CES3 – Carboxylesterase 3, Homo sapiens [Q6UWW8]

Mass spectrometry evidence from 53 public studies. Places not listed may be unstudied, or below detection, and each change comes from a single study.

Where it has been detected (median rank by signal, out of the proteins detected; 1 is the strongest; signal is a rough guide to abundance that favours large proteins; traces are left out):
Kasumi-1 cells — no. 1100 of 3000 (1 study)
jejunal enterocytes — no. 2500 of 6200 (1 study)
primary hepatocytes — no. 2400 of 5400 (2 studies, 2100 to 2600)
hepatocytes — no. 2200 of 4300 (6 studies, 1200 to 2700)
liver — no. 2700 of 6100 (5 studies, 1700 to 4200)
OCI-AML2 cells — no. 1800 of 2700 (1 study)
jejunal mucosa — no. 2900 of 6400 (1 study)
colon goblet cells — no. 3100 of 6800 (1 study)
nasal mucosa — no. 2500 of 4000 (1 study)
colon mucosa — no. 2600 of 4200 (3 studies, 1900 to 2700)
LS174T cells — no. 3200 of 6000 (1 study)
jejunal enteroids — no. 3500 of 6700 (1 study)
colon — no. 2900 of 4600 (2 studies)
kidney tubulointerstitium — no. 3500 of 6800 (1 study)
LS180 cells — no. 4600 of 11000 (1 study)
HepG2 cells — no. 3500 of 5600 (3 studies, 3100 to 5200)
enteroids — no. 3800 of 6300 (1 study)
GP2d cells — no. 4000 of 6700 (1 study)
colon organoids — no. 4200 of 7400 (1 study)
colorectal tumor — no. 5300 of 10000 (1 study)
HEK293 cells — no. 5300 of 8800 (2 studies, 4600 to 6000)
mammary xenograft tumor (Homo sapiens with Mus musculus) — no. 5200 of 8100 (1 study)
Flp-In T-REx 293 cells — no. 5300 of 8300 (1 study)
U2OS cells — no. 5400 of 8700 (1 study)
lymphoma cell lines — no. 5700 of 9100 (1 study)
HCT116 cells — no. 6900 of 11000 (1 study)
SK-MEL-28 cells — no. 7500 of 11000 (1 study)

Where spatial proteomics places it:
endoplasmic reticulum — HEK293 cells, THP-1 cells
nucleosol (UniProt gives endoplasmic reticulum) — HCC827 cells

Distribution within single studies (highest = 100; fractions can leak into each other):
A3 cells 100, P12-ICHIKAWA cells 73, RPMI-8402 cells 71, ALL-SIL cells 70, down to 380 cells 5

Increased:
differentiated cells vs stem cells — differentiated epithelial cells of human colon organoids grown in vitro vs stem cells of human colon organoids grown in vitro — 1.7× (n=3)
chronic heat stress 39 °C for 4 days vs 37 °C, wild type — human HEK293T cells — 1.8× (n=3)
chronic heat stress 39 °C for 4 days vs 37 °C, Hsp90α knockout — human HEK293T cells — 1.8× (n=3)
chronic heat stress 39 °C for 4 days vs 37 °C, Hsp90β knockout — human HEK293T cells — 1.6× (n=3)
venetoclax-azacitidine resistant subline vs parental — human HL-60 acute myeloid leukemia cells — quantified only in resistant (n=4)
day 1 vs day 0 of neuronal differentiation — H9 human embryonic stem cells differentiating into induced neurons by NGN2 induction — 1.6× (n=2)
day 2 vs day 0 of neuronal differentiation — H9 human embryonic stem cells differentiating into induced neurons by NGN2 induction — 2.9× (n=2)
day 4 vs day 0 of neuronal differentiation — H9 human embryonic stem cells differentiating into induced neurons by NGN2 induction — 4.2× (n=2)
day 6 vs day 0 of neuronal differentiation — H9 human embryonic stem cells differentiating into induced neurons by NGN2 induction — 2.9× (n=2)
day 8 vs day 0 of neuronal differentiation — H9 human embryonic stem cells differentiating into induced neurons by NGN2 induction — 1.8× (n=2)
hepatocellular carcinoma vs intrahepatic cholangiocarcinoma on normal liver — fresh-frozen tumour tissue from patients with liver or bile duct cancers — 6.8× (n=6)
sotorasib plus JWJ-01-306 vs sotorasib alone (5 days) — human pancreatic ductal adenocarcinoma cells — 1.9× (n=3)
MVA infection (12 h) vs mock-infected (12 h) — PMA-differentiated human THP-1 macrophages — 1.8× (n=2)
MVA infection with cytosine arabinoside (12 h) vs mock-infected (12 h) — PMA-differentiated human THP-1 macrophages — 1.8× (n=2)

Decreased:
triple-negative breast tumor vs matched adjacent non-tumor tissue — surgically resected breast tissue from patients with triple-negative breast cancer — 2.6× (n=9)
FLAG-UPF3A overexpression vs wild type — human HEK293 cells — quantified only in wild type (n=4)
chronic heat stress 39 °C for 1 day vs 37 °C, wild type — human HEK293T cells — 1.9× (n=3)
large cell carcinoma vs adenocarcinoma — early-stage non-small cell lung cancer tumours — 1.4× (n=22)

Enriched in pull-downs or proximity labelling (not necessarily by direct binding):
XO44 probe vs no probe — XO44 kinase-probe pull-downs from human HEK293T cells — quantified only in probe only (n=2)
GPER1-APEX2 proximity labelling vs APEX2-NES control — streptavidin pull-downs of biotinylated proteins from human HEK293T cells transiently expressing APEX2 fusion proteins — 4.7× (n=3)
GPER1-APEX2 with estradiol vs APEX2-NES control — streptavidin pull-downs of biotinylated proteins from human HEK293T cells transiently expressing APEX2 fusion proteins — 4.1× (n=3)
N3pSof probe (100 µM) vs DMSO — probe-labelled protein enrichments from human HEK293T cells — 21× (n=4)
N3pSof probe (200 µM) vs DMSO — probe-labelled protein enrichments from human HEK293T cells — 39× (n=4)
proN6pA probe (100 µM) vs DMSO — probe-labelled protein enrichments from human HEK293T cells — 3.6× (n=4)
probe 5b (2 µM, 1 h) vs DMSO — probe-labelled proteins enriched by NeutrAvidin pull-down from human Jurkat cells — 10× (n=3)
XO44 probe vs DMSO without probe — streptavidin pull-downs from human MV4-11 cells — quantified only in MV4-11 XO44 (n=2)
1 µM XO44 probe vs no probe (DMSO only) — XO44 probe pull-downs from human MV4-11 cells — quantified only in Probe only (n=2)